# Eif4a1 (Eukaryotic initiation factor 4A-I) in Mus musculus [P60843] (entries 1 to 294 of 589)

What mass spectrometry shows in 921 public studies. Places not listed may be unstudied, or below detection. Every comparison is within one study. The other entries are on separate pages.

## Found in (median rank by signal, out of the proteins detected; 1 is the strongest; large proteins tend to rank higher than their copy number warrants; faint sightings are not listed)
  activated CD4+ T cells; #18 of 4600 (2 studies, 16 to 21)
  head; #23 of 5800 (1 study)
  tail tendon; #18 of 2300 (1 study)
  blood progenitor cells; #37 of 8300 (1 study)
  cytotoxic T cells; #33 of 6600 (5 studies, 26 to 52)
  granulosa cells; #25 of 3200 (1 study)
  gastruloids; #32 of 5000 (1 study)
  spinal cord stem cell cultures; #32 of 4900 (1 study)
  anterior presomitic mesoderm; #42 of 7500 (1 study)
  somites; #42 of 7500 (1 study)
  spermatocytes; #41 of 7000 (1 study)
  embryonic stem cells; #34 of 4900 (26 studies, middle half 28 to 120)
  neocortex; #36 of 5100 (1 study)
  hematopoietic progenitor cells; #42 of 6600 (1 study)
  posterior presomitic mesoderm; #45 of 7400 (1 study)
  immortalized macrophages; #32 of 3400 (2 studies, 23 to 40)
  Ba/F3 cells; #38 of 4900 (3 studies, 27 to 41)
  spinal cord neural stem cells; #40 of 5400 (1 study)
  small cell lung cancer cells; #43 of 5700 (1 study)
  IMG microglial cells; #50 of 7700 (2 studies, 47 to 53)
  blastocyst; #37 of 4200 (5 studies, 19 to 51)
  Pfa1 cells; #37 of 4100 (1 study)
  retinal progenitor cells; #40 of 4700 (1 study)
  mIMCD-3 cells; #42 of 5100 (2 studies, 32 to 52)
  MPC3 cells; #30 of 2500 (1 study)
  thymus; #53 of 7800 (3 studies, 53 to 77)
  T-cell blasts; #39 of 4100 (1 study)
  preCFU-E bone marrow progenitors; #42 of 4400 (1 study)
  MutuDC cells; #51 of 6400 (1 study)
  kidney medullary cells; #42 of 4200 (1 study)
  muscle satellite cells; #36 of 2700 (1 study)
  CD8+ T cells; #56 of 6500 (15 studies, middle half 42 to 120)
  pancreatic cancer organoids; #50 of 5100 (1 study)
  neural progenitor cells; #35 of 2400 (3 studies, 31 to 91)
  embryo; #54 of 5400 (2 studies, 42 to 66)
  lung adenocarcinoma cells; #56 of 5500 (1 study)
  NCU10K cells; #46 of 3600 (1 study)
  iKras PDAC cells; #55 of 5100 (1 study)
  late 1-cell embryo; #57 of 5200 (2 studies, 42 to 72)
  hepatocellular carcinoma tumor; #27 of 1100 (1 study)
  spermatogonia; #63 of 5900 (2 studies, 31 to 95)
  lung tumor-derived cells; #35 of 1800 (1 study)
  spinal cord macrophages; #79 of 8400 (1 study)
  LM3 cells; #66 of 5800 (1 study)
  late 2-cell embryo; #63 of 5200 (2 studies, 47 to 79)
  activated splenocytes; #62 of 5000 (1 study)
  preMegE bone marrow progenitors; #58 of 4200 (1 study)
  Pfa1 embryonic fibroblasts; #40 of 1900 (1 study)
  tenocytes; #75 of 6200 (1 study)
  C2C12 cells; #74 of 6100 (2 studies, 74 to 75)
  RAW264.7 cells; #67 of 4900 (5 studies, 48 to 550)
  B16 cells; #74 of 5600 (1 study)
  BV-2 cells; #78 of 6000 (5 studies, 25 to 190)
  γδT17 cells; #82 of 6100 (1 study)
  NIH-3T3 cells; #69 of 4300 (9 studies, middle half 48 to 120)
  preosteoclasts; #81 of 5600 (1 study)
  AML cells; #82 of 5600 (1 study)
  ovary; #92 of 6900 (2 studies, 91 to 92)
  activated T cells; #53 of 2300 (1 study)
  RAW264.7 cells (Mus musculus with Streptococcus suis); #60 of 2800 (1 study)
  embryonic fibroblasts; #80 of 4800 (26 studies, middle half 62 to 110)
  bone marrow pro/pre-B cells; #74 of 4200 (1 study)
  osteoclasts; #68 of 3400 (1 study)
  skin fibroblasts; #86 of 5400 (1 study)
  lung tumor; #84 of 5000 (2 studies, 56 to 110)
  fibroblasts; #96 of 6400 (2 studies, 62 to 130)
  embryonic cerebral cortex; #95 of 6200 (2 studies, 76 to 110)
  GT1-7 cells; #74 of 3700 (1 study)
  pericytes; #86 of 5000 (1 study)
  lymph node T cells; #100 of 7000 (1 study)
  ML-1 cells; #100 of 7000 (1 study)
  germinal vesicle oocytes; #76 of 3800 (2 studies, 75 to 76)
  cortical neurons (Mus musculus with West Nile virus); #87 of 4800 (1 study)
  oocytes and preimplantation embryos; #64 of 2600 (1 study)
  AML12 cells; #80 of 4100 (3 studies, 53 to 120)
  LLC cells; #93 of 5500 (1 study)
  activated B cells; #110 of 7800 (2 studies, 35 to 190)
  spleen; #99 of 6100 (13 studies, middle half 79 to 130)
  fetal liver HSPCs; #79 of 3800 (1 study)
  lens fiber cells; #62 of 2300 (1 study)
  mini-oocytes; #100 of 6000 (1 study)
  bone marrow monocytes; #84 of 4100 (1 study)
  reprogrammed hepatocytes; #82 of 3800 (1 study)
  Th2 cells; #110 of 7200 (2 studies, 83 to 140)
  intestinal organoids; #90 of 4600 (3 studies, 64 to 140)
  neural stem cells; #80 of 3600 (4 studies, 71 to 88)
  distal colon; #100 of 6000 (1 study)
  small intestine; #110 of 6000 (2 studies, 29 to 190)
  TtT/GF cells; #62 of 2000 (1 study)
  dorsal root ganglion macrophages; #61 of 1900 (1 study)
  T cells; #100 of 5100 (4 studies, 50 to 160)
  large intestine; #120 of 7300 (1 study)
  CD4+ T cells; #110 of 6100 (9 studies, middle half 85 to 170)
  colon (Mus musculus with Citrobacter rodentium); #100 of 4700 (1 study)
  spleen T cells; #84 of 3300 (1 study)
  midbrain; #100 of 5100 (1 study)
  pluripotent stem cells; #120 of 7000 (1 study)
  liver sinusoidal endothelial cells; #120 of 6500 (1 study)
  proximal colon; #110 of 5900 (1 study)
  natural killer cells; #100 of 4600 (2 studies, 78 to 130)
  Hoxb8 progenitor cells; #110 of 4800 (1 study)
  CGR8 cells; #120 of 6000 (1 study)
  stomach; #140 of 7700 (3 studies, 120 to 210)
  morula; #78 of 2400 (4 studies, 66 to 250)
  bone marrow-derived dendritic cells (Mus musculus with Murine coronavirus); #81 of 2600 (1 study)
  round spermatids; #130 of 6100 (2 studies, 110 to 150)
  pre-B cells; #90 of 3000 (2 studies, 23 to 160)
  calvarial osteoblasts; #110 of 4800 (1 study)
  cardiac endothelial cells; #76 of 2100 (1 study)
  lacrimal gland; #63 of 1500 (1 study)
  peritoneal macrophages; #140 of 6800 (1 study)
  MII oocytes; #100 of 3800 (4 studies, 57 to 170)
  bEnd.3 cells; #120 of 5300 (2 studies, 52 to 190)
  3T3-L1 adipocytes; #93 of 3000 (1 study)
  pancreas; #120 of 4800 (4 studies, 35 to 140)
  peritoneal exudate cells; #120 of 4700 (1 study)
  bone marrow-derived dendritic cells; #94 of 2900 (2 studies, 88 to 99)
  forepaw; #100 of 3500 (1 study)
  cortical neurons; #130 of 4900 (9 studies, middle half 100 to 210)
  back skin; #110 of 3600 (1 study)
  MEF cells; #130 of 5100 (1 study)
  bone marrow inflammatory monocytes; #150 of 6700 (1 study)
  cortical cultures; #120 of 4200 (1 study)
  bone marrow-derived macrophages; #110 of 3600 (13 studies, middle half 80 to 240)
  CLU177 cells; #120 of 4100 (1 study)
  4-cell embryo; #80 of 1700 (4 studies, 74 to 150)
  Hepa 1-6 cells; #150 of 6100 (2 studies, 44 to 260)
  8-cell embryo; #85 of 1900 (4 studies, 79 to 120)
  BMA3.1A7 cells; #150 of 5500 (1 study)
  full-grown oocytes; #110 of 3200 (2 studies, 44 to 180)
  leukemia stem cells; #160 of 6100 (2 studies, 56 to 260)
  neuroblastoma tumor; #180 of 8200 (2 studies, 160 to 210)
  gonadal adipose tissue; #160 of 6400 (1 study)
  Y1 cells; #120 of 3400 (1 study)
  inhibitory forebrain neurons; #130 of 3800 (1 study)
  cortical cultures (Mus musculus with Human alphaherpesvirus 1); #130 of 4100 (1 study)
  pancreatic cancer cells; #180 of 7100 (1 study)
  hepatoma cells; #200 of 8600 (1 study)
  cancer-associated fibroblasts; #160 of 5500 (1 study)
  metaphase II oocytes; #87 of 1600 (1 study)
  Paneth cells; #150 of 4600 (1 study)
  naive CD4+ T cells; #130 of 3500 (4 studies, 88 to 150)
  subcutaneous white adipose tissue; #180 of 6100 (3 studies, 160 to 730)
  alveolar macrophages; #150 of 4000 (1 study)
  orthotopic ovarian tumor; #72 of 930 (1 study)
  1-cell embryo; #110 of 2000 (2 studies, 85 to 130)
  induced regulatory T cells; #150 of 3800 (1 study)
  oocytes; #110 of 2000 (7 studies, 84 to 200)
  pancreatic epithelial cells; #180 of 5400 (1 study)
  alveolar type 2 cells; #150 of 3700 (1 study)
  colon; #140 of 3300 (12 studies, middle half 120 to 210)
  J774A.1 cells; #140 of 3200 (2 studies, 130 to 150)
  MIN6 cells; #190 of 5600 (2 studies, 100 to 280)
  lung fibroblasts; #210 of 7100 (1 study)
  cortical projection neurons; #97 of 1400 (1 study)
  Paneth cells (Mus musculus with Salmonella enterica); #180 of 4600 (1 study)
  marginal zone B cells; #190 of 4900 (1 study)
  bone marrow; #140 of 2600 (5 studies, 39 to 190)
  splenic marginal zone B cells; #190 of 4900 (1 study)
  2-cell embryo; #120 of 1800 (2 studies, 80 to 150)
  colon crypt stem cells; #110 of 1600 (1 study)
  primary myoblasts; #190 of 5000 (2 studies, 130 to 260)
  Hoxb8-derived neutrophils; #170 of 3900 (1 study)
  splenic CD4+ T cells; #110 of 1700 (1 study)
  testis; #200 of 5200 (9 studies, middle half 120 to 220)
  glomerular endothelial cells; #180 of 4000 (1 study)
  adipose tissue; #230 of 6500 (1 study)
  Hoxb8-FL cells; #150 of 2600 (1 study)
  bone marrow neutrophils; #180 of 3700 (4 studies, 110 to 320)
  embryo head; #250 of 7400 (1 study)
  hematopoietic stem cells; #110 of 1500 (3 studies, 58 to 120)
  blood basophils; #180 of 3700 (1 study)
  mammary tumor cells; #160 of 2800 (2 studies, 71 to 240)
  diaphragm; #230 of 6100 (1 study)
  hippocampal neurons; #250 of 7300 (2 studies, 250 to 260)
  nucleus pulposus; #190 of 4300 (1 study)
  bone marrow-derived macrophages (Mus musculus with Mycobacterium avium); #140 of 2100 (1 study)
  peritoneal mast cells; #210 of 4700 (1 study)
  immortalized bone marrow-derived macrophages; #200 of 4400 (5 studies, 43 to 230)
  splenic red pulp macrophages; #250 of 6400 (1 study)
  lung neutrophils; #200 of 4000 (2 studies)
  intestine; #240 of 6000 (4 studies, 170 to 320)
  microglia; #230 of 5600 (10 studies, middle half 170 to 310)
  cultured hippocampal neurons; #210 of 4400 (1 study)
  E0771 cells; #250 of 6000 (1 study)
  cultured microglia; #270 of 7000 (1 study)
  cortical thymic epithelial cells; #170 of 2900 (1 study)
  muscle stem cells; #250 of 5900 (2 studies, 170 to 330)
  colon tuft cells; #93 of 830 (1 study)
  Neuro-2a cells; #190 of 3500 (3 studies, 130 to 260)
  spleen B cells; #250 of 5900 (2 studies, 150 to 360)
  synovial fluid cells; #190 of 3100 (1 study)
  hippocampal slice culture; #140 of 1800 (1 study)
  cornea; #110 of 1000 (2 studies, 87 to 130)
  cecum; #220 of 4200 (1 study)
  cardiac outflow tract; #270 of 6200 (1 study)
  macrophages; #250 of 5500 (2 studies, 220 to 280)
  intestinal epithelial cells; #290 of 7300 (1 study)
  mesangial cells; #200 of 3500 (1 study)
  monocytic MDSCs; #150 of 1900 (1 study)
  Th17 cells; #230 of 4600 (2 studies, 110 to 360)
  RIL-175 cells; #150 of 1900 (1 study)
  colon absorptive progenitor cells; #140 of 1600 (1 study)
  Hoxb8-derived macrophages; #250 of 5100 (2 studies, 180 to 330)
  neural retina; #280 of 6200 (2 studies, 210 to 360)
  podocytes; #260 of 5500 (2 studies, 210 to 320)
  B cells; #280 of 6000 (3 studies, 81 to 430)
  pulmonary artery smooth muscle cells; #170 of 2200 (1 study)
  skin; #190 of 2600 (4 studies, 73 to 270)
  primary neurons; #260 of 5000 (2 studies, 200 to 330)
  kidney glomerulus; #350 of 8800 (1 study)
  colon secretory progenitor cells; #120 of 1100 (1 study)
  suprachiasmatic nucleus; #140 of 1500 (1 study)
  lymph node fibroblastic reticular cells; #200 of 2800 (1 study)
  C2C12 myotubes; #230 of 3700 (4 studies, 120 to 1100)
  EpH4 cells; #160 of 1800 (1 study)
  saliva; #200 of 2700 (1 study)
  PMJ2-R cells; #77 of 370 (1 study)
  cochlea; #140 of 1300 (1 study)
  blood myeloid cells; #310 of 6000 (1 study)
  prostate; #220 of 3100 (2 studies, 220 to 240)
  embryonic heart ventricle; #91 of 500 (1 study)
  C2C12 myoblasts; #170 of 1700 (1 study)
  lung; #290 of 5000 (21 studies, middle half 220 to 470)
  ileum; #160 of 1600 (3 studies, 72 to 230)
  forebrain; #280 of 4700 (2 studies, 190 to 370)
  jejunum; #280 of 4500 (4 studies, 95 to 330)
  glomeruli; #410 of 9700 (1 study)
  gonadal white adipocytes; #370 of 7600 (1 study)
  liver endothelial cells; #280 of 4100 (1 study)
  colon enterocytes; #170 of 1500 (1 study)
  liver; #290 of 4400 (96 studies, middle half 190 to 420)
  bone marrow myeloid cells; #79 of 300 (1 study)
  epididymal white adipose tissue; #320 of 4800 (5 studies, 150 to 740)
  lineage-negative bone marrow cells; #290 of 4000 (1 study)
  cornea (Mus musculus with Homo sapiens); #130 of 830 (1 study)
  cecal submucosal edema; #210 of 2100 (1 study)
  forebrain excitatory neurons; #330 of 4700 (1 study)
  kidney; #340 of 4800 (28 studies, middle half 290 to 500)
  tear fluid; #180 of 1300 (2 studies, 160 to 200)
  mixed forebrain culture; #290 of 3300 (1 study)
  KPK cells; #310 of 3700 (1 study)
  colon epithelial cells; #370 of 4700 (5 studies, 140 to 1100)
  quadriceps muscle; #300 of 3100 (3 studies, 250 to 2000)
  LSK hematopoietic stem and progenitor cells; #210 of 1500 (1 study)
  submandibular gland; #360 of 3900 (1 study)
  glomerulus; #370 of 4100 (4 studies, 200 to 930)
  KP-1 cells; #350 of 3600 (1 study)
  brown adipose tissue; #370 of 3800 (12 studies, middle half 310 to 560)
  kidney abscess (Mus musculus with Staphylococcus aureus); #270 of 2100 (1 study)
  B16-F10 cells; #520 of 7400 (1 study)
  mast cells; #500 of 6600 (1 study)
  naive CD8+ T cells; #430 of 4700 (2 studies, 79 to 780)
  gastric epithelial cells; #410 of 4400 (1 study)
  small intestine epithelium; #410 of 4200 (2 studies, 400 to 420)
  periodontal ligament; #140 of 500 (1 study)
  calvaria; #430 of 4600 (1 study)
  cortical GFP-negative cells; #400 of 3900 (2 studies, 390 to 420)
  heart infarct border zone; #350 of 2900 (1 study)
  kidney (Mus musculus with Mouse kidney parvovirus); #300 of 2100 (1 study)
  corpus callosum; #470 of 5100 (2 studies, 320 to 620)
  trachea; #230 of 1300 (1 study)
  humerus; #100 of 240 (1 study)
  N9 microglia; #530 of 6300 (1 study)
  aortic arch; #280 of 1700 (3 studies, 150 to 400)
  forearm bone; #540 of 6400 (1 study)
  dentate gyrus; #470 of 4700 (1 study)
  abscess interface (Mus musculus with Staphylococcus aureus); #320 of 2200 (1 study)
  pancreatic islets; #510 of 5500 (7 studies, 170 to 770)
  aorta; #370 of 2800 (6 studies, 260 to 660)
  gastrocnemius muscle; #390 of 3100 (6 studies, 280 to 990)
  heart; #440 of 3700 (31 studies, middle half 360 to 660)
  type II pneumocytes; #290 of 1600 (1 study)
  myeloid-derived suppressor cells; #140 of 340 (1 study)
  ileum (Mus musculus with Schistosoma mansoni); #240 of 1100 (1 study)
  pelvis; #580 of 6100 (1 study)
  femur; #460 of 3700 (2 studies, 340 to 590)
  colonic mucus; #300 of 1500 (1 study)
  J774A.1 cells (Mus musculus with Mycobacterium smegmatis); #160 of 430 (1 study)
  thoracic aorta; #510 of 4400 (2 studies, 410 to 610)
  intestinal crypts; #480 of 3800 (2 studies, 240 to 710)
  reticulocytes; #350 of 2000 (1 study)
  sciatic nerve; #450 of 3300 (3 studies, 130 to 550)
  kidney tubules; #630 of 6100 (2 studies, 570 to 690)
  left ventricle; #560 of 4700 (6 studies, 320 to 2600)
  circle of Willis; #510 of 4000 (1 study)
  pancreatic beta cells; #420 of 2700 (2 studies, 91 to 760)
  cortico-hippocampal neurons; #510 of 3800 (1 study)
  left atrium; #600 of 5300 (2 studies, 400 to 800)
  carotid artery; #140 of 300 (1 study)
  striatum; #600 of 5100 (9 studies, middle half 490 to 860)
  retina; #470 of 3100 (13 studies, middle half 260 to 630)
  peripheral nerve; #470 of 2900 (1 study)
  sublingual gland; #540 of 3900 (1 study)